Title: tsr1 – Ribosome biogenesis protein tsr1 in Schizosaccharomyces pombe

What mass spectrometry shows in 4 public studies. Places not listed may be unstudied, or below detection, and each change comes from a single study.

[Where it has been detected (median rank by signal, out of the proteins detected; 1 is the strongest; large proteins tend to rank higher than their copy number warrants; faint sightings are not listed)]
* cultured cells	#1100 of 2400 (3 studies, 1100 to 1300)

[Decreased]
* phosphate-free medium for 4 h vs before starvation — Schizosaccharomyces pombe whole-cell lysates — 1.6x
* phosphate-free medium for 8 h vs before starvation — Schizosaccharomyces pombe whole-cell lysates — 2.6x
* phosphate-free medium for 12 h vs before starvation — Schizosaccharomyces pombe whole-cell lysates — 3.3x
* phosphate-free medium for 24 h vs before starvation — Schizosaccharomyces pombe whole-cell lysates — 3.7x